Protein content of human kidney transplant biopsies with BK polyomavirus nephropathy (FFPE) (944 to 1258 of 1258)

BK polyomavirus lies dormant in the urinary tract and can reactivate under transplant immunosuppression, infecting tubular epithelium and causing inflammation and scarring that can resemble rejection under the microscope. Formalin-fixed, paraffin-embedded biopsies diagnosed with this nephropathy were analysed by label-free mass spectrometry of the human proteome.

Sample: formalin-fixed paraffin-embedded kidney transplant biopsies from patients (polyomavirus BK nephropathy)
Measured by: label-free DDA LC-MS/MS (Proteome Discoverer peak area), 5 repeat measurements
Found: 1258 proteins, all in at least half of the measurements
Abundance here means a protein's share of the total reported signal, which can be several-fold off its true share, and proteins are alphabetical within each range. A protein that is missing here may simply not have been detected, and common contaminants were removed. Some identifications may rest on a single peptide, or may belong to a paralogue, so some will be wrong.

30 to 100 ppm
A2M (Alpha-2-macroglobulin)
AARS1 (Alanine--tRNA ligase, cytoplasmic)
ACAD8 (Isobutyryl-CoA dehydrogenase, mitochondrial)
ACAD9 (Complex I assembly factor ACAD9, mitochondrial)
ACBD3 (Golgi resident protein GCP60)
ACOT7 (Cytosolic acyl coenzyme A thioester hydrolase)
ACSM3 (Acyl-coenzyme A synthetase ACSM3, mitochondrial)
AGFG1 (Arf-GAP domain and FG repeat-containing protein 1)
AGT (Angiotensinogen)
AHCYL1 (S-adenosylhomocysteine hydrolase-like protein 1)
ALDH16A1 (Aldehyde dehydrogenase family 16 member A1)
ALDH8A1 (2-aminomuconic semialdehyde dehydrogenase)
AOX1 (Aldehyde oxidase)
AP1M1 (AP-1 complex subunit mu-1)
APOC3 (Apolipoprotein C-III)
ATIC (Bifunctional purine biosynthesis protein ATIC)
ATP2A1 (Sarcoplasmic/endoplasmic reticulum calcium ATPase 1)
ATP5PD (ATP synthase peripheral stalk subunit d, mitochondrial)
ATP6V0C (V-type proton ATPase 16 kDa proteolipid subunit c)
ATP6V1H (V-type proton ATPase subunit H)
AZGP1 (Zinc-alpha-2-glycoprotein)
BASP1 (Brain acid soluble protein 1)
BAX (Apoptosis regulator BAX)
BCKDHA (2-oxoisovalerate dehydrogenase subunit alpha, mitochondrial)
BUB3 (Mitotic checkpoint protein BUB3)
CALB1 (Calbindin)
CAPG (Macrophage-capping protein)
CBX3 (Chromobox protein homolog 3)
CCT5 (T-complex protein 1 subunit epsilon)
CCT6A (T-complex protein 1 subunit zeta)
CHMP6 (Charged multivesicular body protein 6)
CHTOP (Chromatin target of PRMT1 protein)
CLINT1 (Clathrin interactor 1)
CLPP (ATP-dependent Clp protease proteolytic subunit, mitochondrial)
CLYBL (Citramalyl-CoA lyase, mitochondrial)
CMPK1 (UMP-CMP kinase)
CNN1 (Calponin-1)
COA3 (Cytochrome c oxidase assembly factor 3 homolog, mitochondrial)
COPE (Coatomer subunit epsilon)
COPG1 (Coatomer subunit gamma-1)
COQ9 (Ubiquinone biosynthesis protein COQ9, mitochondrial)
CPNE1 (Copine-1)
CPNE3 (Copine-3)
CPT1A (Carnitine O-palmitoyltransferase 1, liver isoform)
CRAT (Carnitine O-acetyltransferase)
CRIP2 (Cysteine-rich protein 2)
CTNNB1 (Catenin beta-1)
CTNND1 (Catenin delta-1)
CTTN (Src substrate cortactin)
CYB5R1 (NADH-cytochrome b5 reductase 1)
CYFIP1 (Cytoplasmic FMR1-interacting protein 1)
DBN1 (Drebrin)
DBNL (Drebrin-like protein)
DCTN2 (Dynactin subunit 2)
DDB1 (DNA damage-binding protein 1)
DDC (Aromatic-L-amino-acid decarboxylase)
DDRGK1 (DDRGK domain-containing protein 1)
DDX19A (ATP-dependent RNA helicase DDX19A)
DDX6 (Probable ATP-dependent RNA helicase DDX6)
DGLUCY (D-glutamate cyclase, mitochondrial)
DNM1L (Dynamin-1-like protein)
DPP3 (Dipeptidyl peptidase 3)
DUSP23 (Dual specificity protein phosphatase 23)
DYNC1H1 (Cytoplasmic dynein 1 heavy chain 1)
ECI2 (Enoyl-CoA delta isomerase 2)
EHD2 (EH domain-containing protein 2)
EIF2S1 (Eukaryotic translation initiation factor 2 subunit 1)
EIF2S2 (Eukaryotic translation initiation factor 2 subunit 2)
EIF3A (Eukaryotic translation initiation factor 3 subunit A)
EIF3C (Eukaryotic translation initiation factor 3 subunit C)
EIF3K (Eukaryotic translation initiation factor 3 subunit K)
EIF3L (Eukaryotic translation initiation factor 3 subunit L)
EIF4G1 (Eukaryotic translation initiation factor 4 gamma 1)
ENPP6 (Glycerophosphocholine cholinephosphodiesterase ENPP6)
EPB41L2 (Band 4.1-like protein 2)
EPPK1 (Epiplakin)
ESYT1 (Extended synaptotagmin-1)
ETFDH (Electron transfer flavoprotein-ubiquinone oxidoreductase, mitochondrial)
EWSR1 (RNA-binding protein EWS)
FAM151A (Protein FAM151A)
FERMT2 (Fermitin family homolog 2)
FLII (Protein flightless-1 homolog)
FLOT1 (Flotillin-1)
FUCA1 (Tissue alpha-L-fucosidase)
GARS1 (Glycine--tRNA ligase)
GATD3B (Glutamine amidotransferase-like class 1 domain-containing protein 3B, mitochondrial)
GFUS (GDP-L-fucose synthase)
GK3 (Glycerol kinase 3)
GLIPR2 (Golgi-associated plant pathogenesis-related protein 1)
GNAQ (Guanine nucleotide-binding protein G(q) subunit alpha)
GSS (Glutathione synthetase)
HAAO (3-hydroxyanthranilate 3,4-dioxygenase)
HAGH (Hydroxyacylglutathione hydrolase, mitochondrial)
HDGF (Hepatoma-derived growth factor)
HDGFL2 (Hepatoma-derived growth factor-related protein 2)
HDLBP (Vigilin)
HEBP1 (Heme-binding protein 1)
HMGA1 (High mobility group protein HMG-I/HMG-Y)
HMGB1 (High mobility group protein B1)
HMGCL (Hydroxymethylglutaryl-CoA lyase, mitochondrial)
HNRNPUL1 (Heterogeneous nuclear ribonucleoprotein U-like protein 1)
HPCAL1 (Hippocalcin-like protein 1)
HPD (4-hydroxyphenylpyruvate dioxygenase)
HPRT1 (Hypoxanthine-guanine phosphoribosyltransferase)
HSDL2 (Hydroxysteroid dehydrogenase-like protein 2)
HSPA12A (Heat shock 70 kDa protein 12A)
HYOU1 (Hypoxia up-regulated protein 1)
ICAM1 (Intercellular adhesion molecule 1)
IFITM1 (Interferon-induced transmembrane protein 1)
IGLV3-9 (Immunoglobulin lambda variable 3-9)
IMMT (MICOS complex subunit MIC60)
ISOC1 (Isochorismatase domain-containing protein 1)
ISOC2 (Isochorismatase domain-containing protein 2)
ITGB2 (Integrin beta-2)
ITIH2 (Inter-alpha-trypsin inhibitor heavy chain H2)
KANK2 (KN motif and ankyrin repeat domain-containing protein 2)
KGD4 (Alpha-ketoglutarate dehydrogenase component 4)
LAMA5 (Laminin subunit alpha-5)
LAMB2 (Laminin subunit beta-2)
LAMC1 (Laminin subunit gamma-1)
LDHD (Probable D-lactate dehydrogenase, mitochondrial)
LIMS1 (LIM and senescent cell antigen-like-containing domain protein 1)
LONP1 (Lon protease homolog, mitochondrial)
LSP1 (Lymphocyte-specific protein 1)
LUC7L2 (Putative RNA-binding protein Luc7-like 2)
MAN2B1 (Lysosomal alpha-mannosidase)
MAOA (Amine oxidase [flavin-containing] A)
MAP2K1 (Dual specificity mitogen-activated protein kinase kinase 1)
MAP4 (Microtubule-associated protein 4)
MARCKS (Myristoylated alanine-rich C-kinase substrate)
MARS1 (Methionine--tRNA ligase, cytoplasmic)
MECP2 (Methyl-CpG-binding protein 2)
MNDA (Myeloid cell nuclear differentiation antigen)
MRPS34 (Small ribosomal subunit protein mS34)
MTPN (Myotrophin)
MYLK (Myosin light chain kinase, smooth muscle)
MYO1C (Unconventional myosin-Ic)
NDUFA12 (NADH dehydrogenase [ubiquinone] 1 alpha subcomplex subunit 12)
NDUFA5 (NADH dehydrogenase [ubiquinone] 1 alpha subcomplex subunit 5)
NDUFB7 (NADH dehydrogenase [ubiquinone] 1 beta subcomplex subunit 7)
NIBAN2 (Protein Niban 2)
NID1 (Nidogen-1)
NID2 (Nidogen-2)
NNMT (Nicotinamide N-methyltransferase)
ORM1 (Alpha-1-acid glycoprotein 1)
PA2G4 (Proliferation-associated protein 2G4)
PACSIN2 (Protein kinase C and casein kinase substrate in neurons protein 2)
PAFAH1B1 (Platelet-activating factor acetylhydrolase IB subunit beta)
PAFAH1B3 (Platelet-activating factor acetylhydrolase IB subunit alpha1)
PARP1 (Poly [ADP-ribose] polymerase 1)
PDCD6IP (Programmed cell death 6-interacting protein)
PDLIM2 (PDZ and LIM domain protein 2)
PFN2 (Profilin-2)
PGM1 (Phosphoglucomutase-1)
PGRMC1 (Membrane-associated progesterone receptor component 1)
PLBD1 (Phospholipase B-like 1)
PLIN3 (Perilipin-3)
PLPBP (Pyridoxal phosphate homeostasis protein)
PML (Protein PML)
PNPT1 (Polyribonucleotide nucleotidyltransferase 1, mitochondrial)
PPP2R1A (Serine/threonine-protein phosphatase 2A 65 kDa regulatory subunit A alpha isoform)
PPP2R2B (Serine/threonine-protein phosphatase 2A 55 kDa regulatory subunit B beta isoform)
PRKACB (cAMP-dependent protein kinase catalytic subunit beta)
PRKAR1A (cAMP-dependent protein kinase type I-alpha regulatory subunit)
PRKCB (Protein kinase C beta type)
PRKDC (DNA-dependent protein kinase catalytic subunit)
PRPS2 (Ribose-phosphate pyrophosphokinase 2)
PRRC1 (Protein PRRC1)
PSMB6 (Proteasome subunit beta type-6)
PSMB8 (Proteasome subunit beta type-8)
PSMC4 (26S proteasome regulatory subunit 6B)
PSMC5 (26S proteasome regulatory subunit 8)
PSMC6 (26S proteasome regulatory subunit 10B)
PSMD12 (26S proteasome non-ATPase regulatory subunit 12)
PSMD2 (26S proteasome non-ATPase regulatory subunit 2)
PXMP2 (Peroxisomal membrane protein 2)
RAB29 (Ras-related protein Rab-7L1)
RBM39 (RNA-binding protein 39)
RDH11 (Retinol dehydrogenase 11)
RPL35 (Large ribosomal subunit protein uL29)
RPL37A (Large ribosomal subunit protein eL43)
RPS11 (Small ribosomal subunit protein uS17)
RPS4Y1 (Small ribosomal subunit protein eS4, Y isoform 1)
RTCA (RNA 3'-terminal phosphate cyclase)
RTCB (RNA-splicing ligase RtcB homolog)
SARDH (Sarcosine dehydrogenase, mitochondrial)
SCIN (Scinderin)
SCP2 (Sterol carrier protein 2)
SDR39U1 (Epimerase family protein SDR39U1)
SEC13 (Protein SEC13 homolog)
SEC23B (Protein transport protein Sec23B)
SEC24C (Protein transport protein Sec24C)
SERPINA5 (Plasma serine protease inhibitor)
SF1 (Splicing factor 1)
SF3B1 (Splicing factor 3B subunit 1)
SF3B3 (Splicing factor 3B subunit 3)
SF3B4 (Splicing factor 3B subunit 4)
SH3BGRL (Adapter SH3BGRL)
SIAE (Sialate O-acetylesterase)
SLC37A4 (Glucose-6-phosphate exchanger SLC37A4)
SLC4A4 (Electrogenic sodium bicarbonate cotransporter 1)
SLIRP (SRA stem-loop-interacting RNA-binding protein, mitochondrial)
SNRNP70 (U1 small nuclear ribonucleoprotein 70 kDa)
SNX9 (Sorting nexin-9)
SOD1 (Superoxide dismutase [Cu-Zn])
SORBS2 (Sorbin and SH3 domain-containing protein 2)
SPCS3 (Signal peptidase complex subunit 3)
SRPRB (Signal recognition particle receptor subunit beta)
SRSF5 (Serine/arginine-rich splicing factor 5)
SSR1 (Translocon-associated protein subunit alpha)
TAP1 (Antigen peptide transporter 1)
TARDBP (TAR DNA-binding protein 43)
TBRG4 (FAST kinase domain-containing protein 4)
TMEM14C (Transmembrane protein 14C)
TMX1 (Thioredoxin-related transmembrane protein 1)
TMX4 (Thioredoxin-related transmembrane protein 4)
TNS2 (Tensin-2)
TRA2A (Transformer-2 protein homolog alpha)
TRAPPC3 (Trafficking protein particle complex subunit 3)
TRIM28 (Transcription intermediary factor 1-beta)
TWF1 (Twinfilin-1)
TXNDC5 (Thioredoxin domain-containing protein 5)
TXNL1 (Thioredoxin-like protein 1)
UBE2K (Ubiquitin-conjugating enzyme E2 K)
UGDH (UDP-glucose 6-dehydrogenase)
UGGT1 (UDP-glucose:glycoprotein glucosyltransferase 1)
UGT2A3 (UDP-glucuronosyltransferase 2A3)
VAPB (Vesicle-associated membrane protein-associated protein B/C)
VASP (Vasodilator-stimulated phosphoprotein)
VIL1 (Villin-1)
WASF2 (Actin-binding protein WASF2)

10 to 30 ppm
ACBD5 (Acyl-CoA-binding domain-containing protein 5)
ALYREF (THO complex subunit 4)
APOL2 (Apolipoprotein L2)
ARL8B (ADP-ribosylation factor-like protein 8B)
ATP5PF (ATP synthase peripheral stalk subunit F6, mitochondrial)
BCL2L13 (Bcl-2-like protein 13)
CES2 (Cocaine esterase)
DBT (Lipoamide acyltransferase component of branched-chain alpha-keto acid dehydrogenase complex, mitochondrial)
DYNC1I2 (Cytoplasmic dynein 1 intermediate chain 2)
DYNC1LI1 (Cytoplasmic dynein 1 light intermediate chain 1)
EIF4E (Eukaryotic translation initiation factor 4E)
EIF6 (Eukaryotic translation initiation factor 6)
EPRS1 (Bifunctional glutamate/proline--tRNA ligase)
FIS1 (Mitochondrial fission 1 protein)
FNTA (Protein farnesyltransferase/geranylgeranyltransferase type-1 subunit alpha)
FXR1 (RNA-binding protein FXR1)
GAK (Cyclin-G-associated kinase)
GCN1 (Stalled ribosome sensor GCN1)
GFM1 (Elongation factor G, mitochondrial)
GIPC2 (PDZ domain-containing protein GIPC2)
GMDS (GDP-mannose 4,6 dehydratase)
GTF2I (General transcription factor II-I)
IMPA1 (Inositol monophosphatase 1)
ITGAV (Integrin alpha-V)
LAGE3 (EKC/KEOPS complex subunit LAGE3)
LARS2 (Leucine--tRNA ligase, mitochondrial)
MRPS7 (Small ribosomal subunit protein uS7m)
MTDH (Protein LYRIC)
MYO1F (Unconventional myosin-If)
MYOF (Myoferlin)
NDUFA7 (NADH dehydrogenase [ubiquinone] 1 alpha subcomplex subunit 7)
NDUFS7 (NADH dehydrogenase [ubiquinone] iron-sulfur protein 7, mitochondrial)
NDUFS8 (NADH dehydrogenase [ubiquinone] iron-sulfur protein 8, mitochondrial)
PCNA (Proliferating cell nuclear antigen)
PDCD10 (Programmed cell death protein 10)
PPM1A (Protein phosphatase 1A)
PPP1R12A (Protein phosphatase 1 regulatory subunit 12A)
PRPF31 (U4/U6 small nuclear ribonucleoprotein Prp31)
PSAP (Prosaposin)
PSMB2 (Proteasome subunit beta type-2)
PSMB9 (Proteasome subunit beta type-9)
PSMC2 (26S proteasome regulatory subunit 7)
PTMS (Parathymosin)
QNG1 (Queuosine 5'-phosphate N-glycosylase/hydrolase)
RAB21 (Ras-related protein Rab-21)
RECQL (ATP-dependent DNA helicase Q1)
RHOG (Rho-related GTP-binding protein RhoG)
RPA2 (Replication protein A 32 kDa subunit)
RPL21 (Large ribosomal subunit protein eL21)
RPS21 (Small ribosomal subunit protein eS21)
SIRT5 (NAD-dependent protein deacylase sirtuin-5, mitochondrial)
SKP1 (S-phase kinase-associated protein 1)
SLC25A10 (Mitochondrial dicarboxylate carrier)
SOD3 (Extracellular superoxide dismutase [Cu-Zn])
SRP72 (Signal recognition particle subunit SRP72)
STX4 (Syntaxin-4)
STXBP2 (Syntaxin-binding protein 2)
SUMF2 (Inactive C-alpha-formylglycine-generating enzyme 2)
TAPBPL (Tapasin-related protein)
TIMM50 (Mitochondrial import inner membrane translocase subunit TIM50)
TOMM40 (Mitochondrial import receptor subunit TOM40 homolog)

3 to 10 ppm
ABCF1 (ATP-binding cassette sub-family F member 1)
B2M (Beta-2-microglobulin)
CAMK2D (Calcium/calmodulin-dependent protein kinase type II subunit delta)
FARSA (Phenylalanine--tRNA ligase alpha subunit)
GPHN (Gephyrin)
HMOX1 (Heme oxygenase 1)
LAD1 (Ladinin-1)
LRBA (Lipopolysaccharide-responsive and beige-like anchor protein)
M6PR (Cation-dependent mannose-6-phosphate receptor)
MAPRE1 (Microtubule-associated protein RP/EB family member 1)
NOP58 (Nucleolar protein 58)
PARS2 (Probable proline--tRNA ligase, mitochondrial)
PMM2 (Phosphomannomutase 2)
PSMB5 (Proteasome subunit beta type-5)
SEH1L (Nucleoporin SEH1)
SKIC2 (Superkiller complex protein 2)
SNRPD2 (Small nuclear ribonucleoprotein Sm D2)
TRIM21 (E3 ubiquitin-protein ligase TRIM21)
TRIM25 (E3 ubiquitin/ISG15 ligase TRIM25)
UFL1 (E3 UFM1-protein ligase 1)
VAMP8 (Vesicle-associated membrane protein 8)

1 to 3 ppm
EVL (Ena/VASP-like protein)
LRRFIP1 (Leucine-rich repeat flightless-interacting protein 1)